# At3g51050 FG-GAP repeat-containing protein in Arabidopsis thaliana

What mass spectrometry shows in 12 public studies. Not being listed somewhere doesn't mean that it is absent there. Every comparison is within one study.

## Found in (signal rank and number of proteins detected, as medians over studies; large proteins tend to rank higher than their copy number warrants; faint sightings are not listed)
cell suspension culture: #1600 of 4800 (1 study)
dry seed: #1600 of 2800 (1 study)
leaf epidermis (Arabidopsis thaliana with Fusarium graminearum): #2000 of 3600 (1 study)
leaf epidermis: #2200 of 3700 (1 study)
root: #3400 of 7100 (2 studies, 3100 to 3700)
seedling: #2700 of 4000 (3 studies, 1600 to 3000)
cultured cells: #3200 of 5100 (2 studies, 2000 to 4300)

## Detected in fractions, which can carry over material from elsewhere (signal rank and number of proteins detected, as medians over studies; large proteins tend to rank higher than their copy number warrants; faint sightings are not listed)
root, plasma membrane: #1100 of 4800 (1 study)

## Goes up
seedlings of Arabidopsis thaliana Col-0; 150 mM NaCl for 2 days vs untreated, in Col-0: 2.3-fold (n=3)
Arabidopsis thaliana plants; carbon starvation vs control with carbon, in atg5 knockout: 7.7-fold (n=4)